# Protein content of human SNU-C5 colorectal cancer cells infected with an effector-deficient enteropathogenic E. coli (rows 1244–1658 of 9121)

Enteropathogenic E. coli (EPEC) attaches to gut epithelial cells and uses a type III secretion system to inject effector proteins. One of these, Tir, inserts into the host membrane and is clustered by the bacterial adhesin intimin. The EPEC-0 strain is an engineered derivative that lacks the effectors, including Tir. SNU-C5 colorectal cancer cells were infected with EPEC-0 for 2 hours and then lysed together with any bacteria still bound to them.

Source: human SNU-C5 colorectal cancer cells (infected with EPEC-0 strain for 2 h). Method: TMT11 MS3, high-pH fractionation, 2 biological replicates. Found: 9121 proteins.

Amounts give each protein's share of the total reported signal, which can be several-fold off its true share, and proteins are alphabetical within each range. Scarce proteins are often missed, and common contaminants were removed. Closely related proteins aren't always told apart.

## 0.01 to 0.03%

| gene name | protein | organism |
| --- | --- | --- |
| AASDHPPT | L-aminoadipate-semialdehyde dehydrogenase-phosphopantetheinyl transferase | Homo sapiens |
| ABR | Active breakpoint cluster region-related protein | Homo sapiens |
| ACADM | Medium-chain specific acyl-CoA dehydrogenase, mitochondrial | Homo sapiens |
| ACBD3 | Golgi resident protein GCP60 | Homo sapiens |
| aceE | Pyruvate dehydrogenase E1 component | Escherichia coli |
| ACOT9 | Acyl-coenzyme A thioesterase 9, mitochondrial | Homo sapiens |
| ADAM9 | Disintegrin and metalloproteinase domain-containing protein 9 | Homo sapiens |
| adhE | Bifunctional aldehyde-alcohol dehydrogenase AdhE | Escherichia coli |
| ADK | Adenosine kinase | Homo sapiens |
| AFG2A | ATPase family gene 2 protein homolog A | Homo sapiens |
| AGO2 | Protein argonaute-2 | Homo sapiens |
| AIMP2 | Aminoacyl tRNA synthase complex-interacting multifunctional protein 2 | Homo sapiens |
| AKAP8 | A-kinase anchor protein 8 | Homo sapiens |
| AKAP9 | A-kinase anchor protein 9 | Homo sapiens |
| ALDH1B1 | Aldehyde dehydrogenase X, mitochondrial | Homo sapiens |
| ALDH5A1 | Succinate-semialdehyde dehydrogenase, mitochondrial | Homo sapiens |
| ALG5 | Dolichyl-phosphate beta-glucosyltransferase | Homo sapiens |
| ANAPC7 | Anaphase-promoting complex subunit 7 | Homo sapiens |
| ANK3 | Ankyrin-3 | Homo sapiens |
| ANKFY1 | Rabankyrin-5 | Homo sapiens |
| ANP32B | Acidic leucine-rich nuclear phosphoprotein 32 family member B | Homo sapiens |
| ANXA7 | Annexin A7 | Homo sapiens |
| AP1B1 | AP-1 complex subunit beta-1 | Homo sapiens |
| AP1M2 | AP-1 complex subunit mu-2 | Homo sapiens |
| AP2A2 | AP-2 complex subunit alpha-2 | Homo sapiens |
| APMAP | Adipocyte plasma membrane-associated protein | Homo sapiens |
| APP | Amyloid-beta precursor protein | Homo sapiens |
| ARF4 | ADP-ribosylation factor 4 | Homo sapiens |
| ARFGAP1 | ADP-ribosylation factor GTPase-activating protein 1 | Homo sapiens |
| ARFGEF2 | Brefeldin A-inhibited guanine nucleotide-exchange protein 2 | Homo sapiens |
| ARHGDIA | Rho GDP-dissociation inhibitor 1 | Homo sapiens |
| ARPC3 | Actin-related protein 2/3 complex subunit 3 | Homo sapiens |
| ATG3 | Ubiquitin-like-conjugating enzyme ATG3 | Homo sapiens |
| ATOX1 | Copper transport protein ATOX1 | Homo sapiens |
| ATP5PO | ATP synthase peripheral stalk subunit OSCP, mitochondrial | Homo sapiens |
| BAG2 | BAG family molecular chaperone regulator 2 | Homo sapiens |
| BAG3 | BAG family molecular chaperone regulator 3 | Homo sapiens |
| BCAS2 | Pre-mRNA-splicing factor SPF27 | Homo sapiens |
| BIN1 | Myc box-dependent-interacting protein 1 | Homo sapiens |
| BLVRA | Biliverdin reductase A | Homo sapiens |
| BPNT1 | 3'(2'),5'-bisphosphate nucleotidase 1 | Homo sapiens |
| BPNT2 | Golgi-resident adenosine 3',5'-bisphosphate 3'-phosphatase | Homo sapiens |
| BPTF | Nucleosome-remodeling factor subunit BPTF | Homo sapiens |
| BRD2 | Bromodomain-containing protein 2 | Homo sapiens |
| BRIX1 | Ribosome biogenesis protein BRX1 homolog | Homo sapiens |
| BSG | Basigin | Homo sapiens |
| BTF3 | Transcription factor BTF3 | Homo sapiens |
| CA2 | Carbonic anhydrase 2 | Homo sapiens |
| CAPN7 | Calpain-7 | Homo sapiens |
| CAPNS1 | Calpain small subunit 1 | Homo sapiens |
| CAPZA1 | F-actin-capping protein subunit alpha-1 | Homo sapiens |
| CARM1 | Histone-arginine methyltransferase CARM1 | Homo sapiens |
| CBR1 | Carbonyl reductase [NADPH] 1 | Homo sapiens |
| CCDC86 | Coiled-coil domain-containing protein 86 | Homo sapiens |
| CCNB1 | G2/mitotic-specific cyclin-B1 | Homo sapiens |
| CDC42BPB | Serine/threonine-protein kinase MRCK beta | Homo sapiens |
| CDCP1 | CUB domain-containing protein 1 | Homo sapiens |
| CDK5RAP3 | CDK5 regulatory subunit-associated protein 3 | Homo sapiens |
| CDV3 | Protein CDV3 homolog | Homo sapiens |
| CEP131 | Centrosomal protein of 131 kDa | Homo sapiens |
| CHAMP1 | Chromosome alignment-maintaining phosphoprotein 1 | Homo sapiens |
| CIP2A | Protein CIP2A | Homo sapiens |
| CKAP2 | Cytoskeleton-associated protein 2 | Homo sapiens |
| CLIC4 | Chloride intracellular channel protein 4 | Homo sapiens |
| CLTA | Clathrin light chain A | Homo sapiens |
| CLTB | Clathrin light chain B | Homo sapiens |
| CNBP | CCHC-type zinc finger nucleic acid binding protein | Homo sapiens |
| CNN3 | Calponin-3 | Homo sapiens |
| CNP | 2',3'-cyclic-nucleotide 3'-phosphodiesterase | Homo sapiens |
| COMT | Catechol O-methyltransferase | Homo sapiens |
| COPS5 | COP9 signalosome complex subunit 5 | Homo sapiens |
| CORO1B | Coronin-1B | Homo sapiens |
| COX5A | Cytochrome c oxidase subunit 5A, mitochondrial | Homo sapiens |
| CPD | Carboxypeptidase D | Homo sapiens |
| CPSF1 | Cleavage and polyadenylation specificity factor subunit 1 | Homo sapiens |
| CPT2 | Carnitine O-palmitoyltransferase 2, mitochondrial | Homo sapiens |
| CSK | Tyrosine-protein kinase CSK | Homo sapiens |
| CSNK1A1 | Casein kinase I isoform alpha | Homo sapiens |
| CSNK2A2 | Casein kinase II subunit alpha' | Homo sapiens |
| CUL5 | Cullin-5 | Homo sapiens |
| CWC22 | Pre-mRNA-splicing factor CWC22 homolog | Homo sapiens |
| CWF19L1 | CWF19-like protein 1 | Homo sapiens |
| DDOST | Dolichyl-diphosphooligosaccharide--protein glycosyltransferase 48 kDa subunit | Homo sapiens |
| DDX20 | Probable ATP-dependent RNA helicase DDX20 | Homo sapiens |
| DECR1 | 2,4-dienoyl-CoA reductase [(3E)-enoyl-CoA-producing], mitochondrial | Homo sapiens |
| DFFA | DNA fragmentation factor subunit alpha | Homo sapiens |
| DHFR | Dihydrofolate reductase | Homo sapiens |
| DHX37 | Probable ATP-dependent RNA helicase DHX37 | Homo sapiens |
| DIP2B | Disco-interacting protein 2 homolog B | Homo sapiens |
| DLGAP5 | Disks large-associated protein 5 | Homo sapiens |
| DNAJC10 | DnaJ homolog subfamily C member 10 | Homo sapiens |
| DNAJC2 | DnaJ homolog subfamily C member 2 | Homo sapiens |
| DNAJC3 | DnaJ homolog subfamily C member 3 | Homo sapiens |
| DOCK1 | Dedicator of cytokinesis protein 1 | Homo sapiens |
| DUT | Deoxyuridine 5'-triphosphate nucleotidohydrolase, mitochondrial | Homo sapiens |
| DYNC1I2 | Cytoplasmic dynein 1 intermediate chain 2 | Homo sapiens |
| DYNC1LI2 | Cytoplasmic dynein 1 light intermediate chain 2 | Homo sapiens |
| ECH1 | Delta(3,5)-Delta(2,4)-dienoyl-CoA isomerase, mitochondrial | Homo sapiens |
| ECHDC1 | Ethylmalonyl-CoA decarboxylase | Homo sapiens |
| ECHS1 | Enoyl-CoA hydratase, mitochondrial | Homo sapiens |
| ECT2 | Protein ECT2 | Homo sapiens |
| EDC3 | Enhancer of mRNA-decapping protein 3 | Homo sapiens |
| EEF1E1 | Eukaryotic translation elongation factor 1 epsilon-1 | Homo sapiens |
| EIF2AK2 | Interferon-induced, double-stranded RNA-activated protein kinase | Homo sapiens |
| EIF3K | Eukaryotic translation initiation factor 3 subunit K | Homo sapiens |
| ELAVL1 | ELAV-like protein 1 | Homo sapiens |
| ELOC | Elongin-C | Homo sapiens |
| ELP1 | Elongator complex protein 1 | Homo sapiens |
| ENAH | Protein enabled homolog | Homo sapiens |
| EPS15 | Epidermal growth factor receptor substrate 15 | Homo sapiens |
| EPS8 | Epidermal growth factor receptor kinase substrate 8 | Homo sapiens |
| ESYT2 | Extended synaptotagmin-2 | Homo sapiens |
| ETFA | Electron transfer flavoprotein subunit alpha, mitochondrial | Homo sapiens |
| EXOC1 | Exocyst complex component 1 | Homo sapiens |
| EXOC5 | Exocyst complex component 5 | Homo sapiens |
| EXOC7 | Exocyst complex component 7 | Homo sapiens |
| F11R | Junctional adhesion molecule A | Homo sapiens |
| FAF1 | FAS-associated factor 1 | Homo sapiens |
| FAM98B | Protein FAM98B | Homo sapiens |
| FARSA | Phenylalanine--tRNA ligase alpha subunit | Homo sapiens |
| FDPS | Farnesyl pyrophosphate synthase | Homo sapiens |
| FDXR | NADPH:adrenodoxin oxidoreductase, mitochondrial | Homo sapiens |
| FKBP8 | Peptidyl-prolyl cis-trans isomerase FKBP8 | Homo sapiens |
| FKBP9 | Peptidyl-prolyl cis-trans isomerase FKBP9 | Homo sapiens |
| FMR1 | Fragile X messenger ribonucleoprotein 1 | Homo sapiens |
| FTO | Alpha-ketoglutarate-dependent dioxygenase FTO | Homo sapiens |
| FXR1 | RNA-binding protein FXR1 | Homo sapiens |
| GALE | UDP-glucose 4-epimerase | Homo sapiens |
| GALNT2 | Polypeptide N-acetylgalactosaminyltransferase 2 | Homo sapiens |
| GAR1 | H/ACA ribonucleoprotein complex subunit 1 | Homo sapiens |
| GATD3B | Glutamine amidotransferase-like class 1 domain-containing protein 3B, mitochondrial | Homo sapiens |
| GCLC | Glutamate--cysteine ligase catalytic subunit | Homo sapiens |
| GGCT | Gamma-glutamylcyclotransferase | Homo sapiens |
| GGH | Gamma-glutamyl hydrolase | Homo sapiens |
| glyA | Serine hydroxymethyltransferase | Escherichia coli |
| GNL1 | Guanine nucleotide-binding protein-like 1 | Homo sapiens |
| GNL3L | Guanine nucleotide-binding protein-like 3-like protein | Homo sapiens |
| GOLGA2 | Golgin subfamily A member 2 | Homo sapiens |
| GOLGA5 | Golgin subfamily A member 5 | Homo sapiens |
| GORASP2 | Golgi reassembly-stacking protein 2 | Homo sapiens |
| GPHN | Gephyrin | Homo sapiens |
| GPKOW | G-patch domain and KOW motifs-containing protein | Homo sapiens |
| GPRC5A | Retinoic acid-induced protein 3 | Homo sapiens |
| GPS1 | COP9 signalosome complex subunit 1 | Homo sapiens |
| GRWD1 | Glutamate-rich WD repeat-containing protein 1 | Homo sapiens |
| GSPT1 | Eukaryotic peptide chain release factor GTP-binding subunit ERF3A | Homo sapiens |
| GTF2B | Transcription initiation factor IIB | Homo sapiens |
| HAUS6 | HAUS augmin-like complex subunit 6 | Homo sapiens |
| HBS1L | HBS1-like protein | Homo sapiens |
| HCCS | Holocytochrome c-type synthase | Homo sapiens |
| HDGFL2 | Hepatoma-derived growth factor-related protein 2 | Homo sapiens |
| HERC2 | E3 ubiquitin-protein ligase HERC2 | Homo sapiens |
| HMBS | Porphobilinogen deaminase | Homo sapiens |
| HMGN1 | Non-histone chromosomal protein HMG-14 | Homo sapiens |
| HPRT1 | Hypoxanthine-guanine phosphoribosyltransferase | Homo sapiens |
| HSD17B11 | Estradiol 17-beta-dehydrogenase 11 | Homo sapiens |
| HSPA14 | Heat shock 70 kDa protein 14 | Homo sapiens |
| HSPB1 | Heat shock protein beta-1 | Homo sapiens |
| IDH3A | Isocitrate dehydrogenase [NAD] subunit alpha, mitochondrial | Homo sapiens |
| IDH3B | Isocitrate dehydrogenase [NAD] subunit beta, mitochondrial | Homo sapiens |
| IDI1 | Isopentenyl-diphosphate Delta-isomerase 1 | Homo sapiens |
| IGF2BP2 | Insulin-like growth factor 2 mRNA-binding protein 2 | Homo sapiens |
| ILK | Scaffold protein ILK | Homo sapiens |
| INTS13 | Integrator complex subunit 13 | Homo sapiens |
| ISOC1 | Isochorismatase domain-containing protein 1 | Homo sapiens |
| IST1 | IST1 homolog | Homo sapiens |
| IVD | Isovaleryl-CoA dehydrogenase, mitochondrial | Homo sapiens |
| JPT2 | Jupiter microtubule associated homolog 2 | Homo sapiens |
| KHDRBS1 | KH domain-containing, RNA-binding, signal transduction-associated protein 1 | Homo sapiens |
| KIF15 | Kinesin-like protein KIF15 | Homo sapiens |
| KIF21A | Kinesin-like protein KIF21A | Homo sapiens |
| KLC3 | Kinesin light chain 3 | Homo sapiens |
| LANCL1 | Glutathione S-transferase LANCL1 | Homo sapiens |
| LAS1L | Ribosomal biogenesis protein LAS1L | Homo sapiens |
| LCLAT1 | Lysocardiolipin acyltransferase 1 | Homo sapiens |
| LGALS3BP | Galectin-3-binding protein | Homo sapiens |
| LIG1 | DNA ligase 1 | Homo sapiens |
| LNPEP | Leucyl-cystinyl aminopeptidase | Homo sapiens |
| LRPAP1 | Alpha-2-macroglobulin receptor-associated protein | Homo sapiens |
| LSM6 | U6 snRNA-associated Sm-like protein LSm6 | Homo sapiens |
| LUZP1 | Leucine zipper protein 1 | Homo sapiens |
| LYAR | Cell growth-regulating nucleolar protein | Homo sapiens |
| MAP1S | Microtubule-associated protein 1S | Homo sapiens |
| MECP2 | Methyl-CpG-binding protein 2 | Homo sapiens |
| MESD | LRP chaperone MESD | Homo sapiens |
| MET | Hepatocyte growth factor receptor | Homo sapiens |
| METAP1 | Methionine aminopeptidase 1 | Homo sapiens |
| MIA3 | Transport and Golgi organization protein 1 homolog | Homo sapiens |
| MICAL3 | [F-actin]-monooxygenase MICAL3 | Homo sapiens |
| MIPEP | Mitochondrial intermediate peptidase | Homo sapiens |
| MORC2 | ATPase MORC2 | Homo sapiens |
| MPHOSPH10 | U3 small nucleolar ribonucleoprotein protein MPP10 | Homo sapiens |
| MRPL1 | Large ribosomal subunit protein uL1m | Homo sapiens |
| MRPL11 | Large ribosomal subunit protein uL11m | Homo sapiens |
| MRPL12 | Large ribosomal subunit protein bL12m | Homo sapiens |
| MRPL47 | Large ribosomal subunit protein uL29m | Homo sapiens |
| MRPS22 | Small ribosomal subunit protein mS22 | Homo sapiens |
| MRPS27 | Small ribosomal subunit protein mS27 | Homo sapiens |
| MRPS9 | Small ribosomal subunit protein uS9m | Homo sapiens |
| MTAP | S-methyl-5'-thioadenosine phosphorylase | Homo sapiens |
| MTHFD2 | Bifunctional methylenetetrahydrofolate dehydrogenase/cyclohydrolase, mitochondrial | Homo sapiens |
| MYG1 | MYG1 exonuclease | Homo sapiens |
| NAA25 | N-alpha-acetyltransferase 25, NatB auxiliary subunit | Homo sapiens |
| NAA35 | N-alpha-acetyltransferase 35, NatC auxiliary subunit | Homo sapiens |
| NAPA | Alpha-soluble NSF attachment protein | Homo sapiens |
| NAPG | Gamma-soluble NSF attachment protein | Homo sapiens |
| NAXE | NAD(P)H-hydrate epimerase | Homo sapiens |
| NCAPG2 | Condensin-2 complex subunit G2 | Homo sapiens |
| NCEH1 | Neutral cholesterol ester hydrolase 1 | Homo sapiens |
| NCOR2 | Nuclear receptor corepressor 2 | Homo sapiens |
| NDUFAF2 | NADH dehydrogenase [ubiquinone] 1 alpha subcomplex assembly factor 2 | Homo sapiens |
| NDUFS2 | NADH dehydrogenase [ubiquinone] iron-sulfur protein 2, mitochondrial | Homo sapiens |
| NDUFS3 | NADH dehydrogenase [ubiquinone] iron-sulfur protein 3, mitochondrial | Homo sapiens |
| NDUFV1 | NADH dehydrogenase [ubiquinone] flavoprotein 1, mitochondrial | Homo sapiens |
| NDUFV2 | NADH dehydrogenase [ubiquinone] flavoprotein 2, mitochondrial | Homo sapiens |
| NELFB | Negative elongation factor B | Homo sapiens |
| NELFCD | Negative elongation factor C/D | Homo sapiens |
| NELFE | Negative elongation factor E | Homo sapiens |
| NF1 | Neurofibromin | Homo sapiens |
| NFKB1 | Nuclear factor NF-kappa-B p105 subunit | Homo sapiens |
| NFXL1 | NF-X1-type zinc finger protein NFXL1 | Homo sapiens |
| NHERF2 | Na(+)/H(+) exchange regulatory cofactor NHE-RF2 | Homo sapiens |
| NIPSNAP2 | Protein NipSnap homolog 2 | Homo sapiens |
| NQO1 | NAD(P)H dehydrogenase [quinone] 1 | Homo sapiens |
| NSFL1C | NSFL1 cofactor p47 | Homo sapiens |
| NUCB2 | Nucleobindin-2 | Homo sapiens |
| NUDCD1 | NudC domain-containing protein 1 | Homo sapiens |
| NUDT21 | Cleavage and polyadenylation specificity factor subunit 5 | Homo sapiens |
| NUP54 | Nucleoporin p54 | Homo sapiens |
| NUP88 | Nuclear pore complex protein Nup88 | Homo sapiens |
| NUSAP1 | Nucleolar and spindle-associated protein 1 | Homo sapiens |
| NXF1 | Nuclear RNA export factor 1 | Homo sapiens |
| OAT | Ornithine aminotransferase, mitochondrial | Homo sapiens |
| OCIAD2 | OCIA domain-containing protein 2 | Homo sapiens |
| OGFOD1 | Prolyl 3-hydroxylase OGFOD1 | Homo sapiens |
| PADI2 | Protein-arginine deiminase type-2 | Homo sapiens |
| PAFAH1B3 | Platelet-activating factor acetylhydrolase IB subunit alpha1 | Homo sapiens |
| PALS1 | Protein PALS1 | Homo sapiens |
| PANK4 | 4'-phosphopantetheine phosphatase | Homo sapiens |
| PARP14 | Protein mono-ADP-ribosyltransferase PARP14 | Homo sapiens |
| PARP4 | Protein mono-ADP-ribosyltransferase PARP4 | Homo sapiens |
| PCK2 | Phosphoenolpyruvate carboxykinase [GTP], mitochondrial | Homo sapiens |
| PCM1 | Pericentriolar material 1 protein | Homo sapiens |
| PELP1 | Proline-, glutamic acid- and leucine-rich protein 1 | Homo sapiens |
| PEPD | Xaa-Pro dipeptidase | Homo sapiens |
| PFDN6 | Prefoldin subunit 6 | Homo sapiens |
| PFKL | ATP-dependent 6-phosphofructokinase, liver type | Homo sapiens |
| PGLS | 6-phosphogluconolactonase | Homo sapiens |
| PHF3 | PHD finger protein 3 | Homo sapiens |
| PHF6 | PHD finger protein 6 | Homo sapiens |
| PICALM | Phosphatidylinositol-binding clathrin assembly protein | Homo sapiens |
| PIK3C2A | Phosphatidylinositol 4-phosphate 3-kinase C2 domain-containing subunit alpha | Homo sapiens |
| PLCB3 | 1-phosphatidylinositol 4,5-bisphosphate phosphodiesterase beta-3 | Homo sapiens |
| PLEKHA5 | Pleckstrin homology domain-containing family A member 5 | Homo sapiens |
| PLRG1 | Pleiotropic regulator 1 | Homo sapiens |
| PMM2 | Phosphomannomutase 2 | Homo sapiens |
| PMPCA | Mitochondrial-processing peptidase subunit alpha | Homo sapiens |
| POFUT1 | GDP-fucose protein O-fucosyltransferase 1 | Homo sapiens |
| PPIF | Peptidyl-prolyl cis-trans isomerase F, mitochondrial | Homo sapiens |
| PPIG | Peptidyl-prolyl cis-trans isomerase G | Homo sapiens |
| PPIH | Peptidyl-prolyl cis-trans isomerase H | Homo sapiens |
| PPP2R2A | Serine/threonine-protein phosphatase 2A 55 kDa regulatory subunit B alpha isoform | Homo sapiens |
| PPP3R1 | Calcineurin subunit B type 1 | Homo sapiens |
| PPP4R3A | Serine/threonine-protein phosphatase 4 regulatory subunit 3A | Homo sapiens |
| PRDX4 | Peroxiredoxin-4 | Homo sapiens |
| PRP4K | Serine/threonine-protein kinase PRP4 homolog | Homo sapiens |
| PRPF19 | Pre-mRNA-processing factor 19 | Homo sapiens |
| PSMB5 | Proteasome subunit beta type-5 | Homo sapiens |
| PSMB7 | Proteasome subunit beta type-7 | Homo sapiens |
| PSMD14 | 26S proteasome non-ATPase regulatory subunit 14 | Homo sapiens |
| PSMD9 | 26S proteasome non-ATPase regulatory subunit 9 | Homo sapiens |
| PSME4 | Proteasome activator complex subunit 4 | Homo sapiens |
| PSMG2 | Proteasome assembly chaperone 2 | Homo sapiens |
| PTGES2 | Prostaglandin E synthase 2 | Homo sapiens |
| PTMA | Prothymosin alpha | Homo sapiens |
| PTPN12 | Tyrosine-protein phosphatase non-receptor type 12 | Homo sapiens |
| PURA | Transcriptional activator protein Pur-alpha | Homo sapiens |
| PWP2 | Periodic tryptophan protein 2 homolog | Homo sapiens |
| QNG1 | Queuosine 5'-phosphate N-glycosylase/hydrolase | Homo sapiens |
| RAB14 | Ras-related protein Rab-14 | Homo sapiens |
| RAB18 | Ras-related protein Rab-18 | Homo sapiens |
| RABEP1 | Rab GTPase-binding effector protein 1 | Homo sapiens |
| RACGAP1 | Rac GTPase-activating protein 1 | Homo sapiens |
| RAD21 | Double-strand-break repair protein rad21 homolog | Homo sapiens |
| RANBP6 | Ran-binding protein 6 | Homo sapiens |
| RBBP6 | E3 ubiquitin-protein ligase RBBP6 | Homo sapiens |
| RBM10 | RNA-binding protein 10 | Homo sapiens |
| RBM15 | RNA-binding protein 15 | Homo sapiens |
| RBM22 | Pre-mRNA-splicing factor RBM22 | Homo sapiens |
| RBM27 | RNA-binding protein 27 | Homo sapiens |
| RCL1 | RNA 3'-terminal phosphate cyclase-like protein | Homo sapiens |
| RCN2 | Reticulocalbin-2 | Homo sapiens |
| RFC1 | Replication factor C subunit 1 | Homo sapiens |
| RNF213 | E3 ubiquitin-protein ligase RNF213 | Homo sapiens |
| RO60 | RNA-binding protein RO60 | Homo sapiens |
| RPL36 | Large ribosomal subunit protein eL36 | Homo sapiens |
| rpoC | DNA-directed RNA polymerase subunit beta' | Escherichia coli |
| RPS15 | Small ribosomal subunit protein uS19 | Homo sapiens |
| RPS20 | Small ribosomal subunit protein uS10 | Homo sapiens |
| RPS23 | Small ribosomal subunit protein uS12 | Homo sapiens |
| RRP9 | U3 small nucleolar RNA-interacting protein 2 | Homo sapiens |
| RRS1 | Ribosome biogenesis regulatory protein homolog | Homo sapiens |
| RTKN | Rhotekin | Homo sapiens |
| RTN4 | Reticulon-4 | Homo sapiens |
| S100A11 | Protein S100-A11 | Homo sapiens |
| S100A2 | Protein S100-A2 | Homo sapiens |
| SACM1L | Phosphatidylinositol-3-phosphatase SAC1 | Homo sapiens |
| SAFB2 | Scaffold attachment factor B2 | Homo sapiens |
| SAMM50 | Sorting and assembly machinery component 50 homolog | Homo sapiens |
| SARNP | SAP domain-containing ribonucleoprotein | Homo sapiens |
| SCAF8 | SR-related and CTD-associated factor 8 | Homo sapiens |
| SCFD1 | Sec1 family domain-containing protein 1 | Homo sapiens |
| SDAD1 | Protein SDA1 homolog | Homo sapiens |
| SDC4 | Syndecan-4 | Homo sapiens |
| SEC22B | Vesicle-trafficking protein SEC22b | Homo sapiens |
| SEC23A | Protein transport protein Sec23A | Homo sapiens |
| SEC24B | Protein transport protein Sec24B | Homo sapiens |
| SEC62 | Translocation protein SEC62 | Homo sapiens |
| SEH1L | Nucleoporin SEH1 | Homo sapiens |
| SF1 | Splicing factor 1 | Homo sapiens |
| SFXN1 | Sideroflexin-1 | Homo sapiens |
| SH3BP1 | SH3 domain-binding protein 1 | Homo sapiens |
| SH3GLB2 | Endophilin-B2 | Homo sapiens |
| SHTN1 | Shootin-1 | Homo sapiens |
| SLC1A5 | Neutral amino acid transporter B(0) | Homo sapiens |
| SLC25A1 | Tricarboxylate transport protein, mitochondrial | Homo sapiens |
| SLC25A5 | ADP/ATP translocase 2 | Homo sapiens |
| SLC2A1 | Solute carrier family 2, facilitated glucose transporter member 1 | Homo sapiens |
| SLMAP | Sarcolemmal membrane-associated protein | Homo sapiens |
| SMARCA4 | SWI/SNF-related matrix-associated actin-dependent regulator of chromatin subfamily A member 4 | Homo sapiens |
| SMARCC2 | SWI/SNF complex subunit SMARCC2 | Homo sapiens |
| SMNDC1 | Survival of motor neuron-related-splicing factor 30 | Homo sapiens |
| SNAP23 | Synaptosomal-associated protein 23 | Homo sapiens |
| SNAP29 | Synaptosomal-associated protein 29 | Homo sapiens |
| SNRPB | Small nuclear ribonucleoprotein-associated proteins B and B' | Homo sapiens |
| SORD | Sorbitol dehydrogenase | Homo sapiens |
| SPTLC2 | Serine palmitoyltransferase 2 | Homo sapiens |
| SRI | Sorcin | Homo sapiens |
| SRPRA | Signal recognition particle receptor subunit alpha | Homo sapiens |
| SRSF5 | Serine/arginine-rich splicing factor 5 | Homo sapiens |
| STOML2 | Stomatin-like protein 2, mitochondrial | Homo sapiens |
| STRBP | Spermatid perinuclear RNA-binding protein | Homo sapiens |
| STT3B | Dolichyl-diphosphooligosaccharide--protein glycosyltransferase subunit STT3B | Homo sapiens |
| STUB1 | E3 ubiquitin-protein ligase CHIP | Homo sapiens |
| SUCLG1 | Succinate--CoA ligase [ADP/GDP-forming] subunit alpha, mitochondrial | Homo sapiens |
| SUN2 | SUN domain-containing protein 2 | Homo sapiens |
| SUPV3L1 | ATP-dependent RNA helicase SUPV3L1, mitochondrial | Homo sapiens |
| SVIL | Supervillin | Homo sapiens |
| SYAP1 | Synapse-associated protein 1 | Homo sapiens |
| TACC3 | Transforming acidic coiled-coil-containing protein 3 | Homo sapiens |
| TARS2 | Threonine--tRNA ligase, mitochondrial | Homo sapiens |
| TBC1D15 | TBC1 domain family member 15 | Homo sapiens |
| TBCD | Tubulin-specific chaperone D | Homo sapiens |
| TBL1XR1 | F-box-like/WD repeat-containing protein TBL1XR1 | Homo sapiens |
| TBL2 | Transducin beta-like protein 2 | Homo sapiens |
| TBRG4 | FAST kinase domain-containing protein 4 | Homo sapiens |
| TCF20 | Transcription factor 20 | Homo sapiens |
| TEX10 | Testis-expressed protein 10 | Homo sapiens |
| TFG | Protein TFG | Homo sapiens |
| THOC1 | THO complex subunit 1 | Homo sapiens |
| TIMM50 | Mitochondrial import inner membrane translocase subunit TIM50 | Homo sapiens |
| TKFC | Triokinase/FMN cyclase | Homo sapiens |
| TMED10 | Transmembrane emp24 domain-containing protein 10 | Homo sapiens |
| TMEM214 | Transmembrane protein 214 | Homo sapiens |
| TMEM43 | Transmembrane protein 43 | Homo sapiens |
| TNKS1BP1 | 182 kDa tankyrase-1-binding protein | Homo sapiens |
| TNPO3 | Transportin-3 | Homo sapiens |
| TPD52 | Tumor protein D52 | Homo sapiens |
| TRIP10 | Cdc42-interacting protein 4 | Homo sapiens |
| TRIP13 | Pachytene checkpoint protein 2 homolog | Homo sapiens |
| TRIR | Telomerase RNA component interacting RNase | Homo sapiens |
| TRMT5 | tRNA (guanine(37)-N(1))-methyltransferase | Homo sapiens |
| tsf | Elongation factor Ts | Escherichia coli |
| TUBGCP2 | Gamma-tubulin complex component 2 | Homo sapiens |
| TUBGCP3 | Gamma-tubulin complex component 3 | Homo sapiens |
| TWF1 | Twinfilin-1 | Homo sapiens |
| TXNDC17 | Thioredoxin domain-containing protein 17 | Homo sapiens |
| U2AF1 | Splicing factor U2AF 35 kDa subunit | Homo sapiens |
| UBAP2 | Ubiquitin-associated protein 2 | Homo sapiens |
| UBE2C | Ubiquitin-conjugating enzyme E2 C | Homo sapiens |
| UBE2K | Ubiquitin-conjugating enzyme E2 K | Homo sapiens |
| UBE2L3 | Ubiquitin-conjugating enzyme E2 L3 | Homo sapiens |
| UBE2O | (E3-independent) E2 ubiquitin-conjugating enzyme | Homo sapiens |
| UBE4A | Ubiquitin conjugation factor E4 A | Homo sapiens |
| UBLCP1 | Ubiquitin-like domain-containing CTD phosphatase 1 | Homo sapiens |
| UFD1 | Ubiquitin recognition factor in ER-associated degradation protein 1 | Homo sapiens |
| UHRF1 | E3 ubiquitin-protein ligase UHRF1 | Homo sapiens |
| UQCRB | Cytochrome b-c1 complex subunit 7 | Homo sapiens |
| UQCRFS1 | Cytochrome b-c1 complex subunit Rieske, mitochondrial | Homo sapiens |
| URB1 | Nucleolar pre-ribosomal-associated protein 1 | Homo sapiens |
| USP39 | Ubiquitin carboxyl-terminal hydrolase 39 | Homo sapiens |
| USP47 | Ubiquitin carboxyl-terminal hydrolase 47 | Homo sapiens |
| UTP18 | U3 small nucleolar RNA-associated protein 18 homolog | Homo sapiens |
| VCPIP1 | Deubiquitinating protein VCPIP1 | Homo sapiens |
| VDAC3 | Non-selective voltage-gated ion channel VDAC3 | Homo sapiens |
| VPS13C | Intermembrane lipid transfer protein VPS13C | Homo sapiens |
| VPS26A | Vacuolar protein sorting-associated protein 26A | Homo sapiens |
| VWA8 | von Willebrand factor A domain-containing protein 8 | Homo sapiens |
| WARS1 | Tryptophan--tRNA ligase, cytoplasmic | Homo sapiens |
| WASHC5 | WASH complex subunit 5 | Homo sapiens |
| WDFY1 | WD repeat and FYVE domain-containing protein 1 | Homo sapiens |
| WDR11 | WD repeat-containing protein 11 | Homo sapiens |
| WDR36 | WD repeat-containing protein 36 | Homo sapiens |
| WDR46 | WD repeat-containing protein 46 | Homo sapiens |
| WDR5 | WD repeat-containing protein 5 | Homo sapiens |
| WDR82 | WD repeat-containing protein 82 | Homo sapiens |
| WRNIP1 | ATPase WRNIP1 | Homo sapiens |
| XAB2 | Pre-mRNA-splicing factor SYF1 | Homo sapiens |
| YTHDF2 | YTH domain-containing family protein 2 | Homo sapiens |
| YWHAB | 14-3-3 protein beta/alpha | Homo sapiens |
| ZC2HC1A | Zinc finger C2HC domain-containing protein 1A | Homo sapiens |
| ZCCHC8 | Zinc finger CCHC domain-containing protein 8 | Homo sapiens |
| ZFYVE16 | Zinc finger FYVE domain-containing protein 16 | Homo sapiens |
| ZMAT2 | Zinc finger matrin-type protein 2 | Homo sapiens |
| ZW10 | Centromere/kinetochore protein zw10 homolog | Homo sapiens |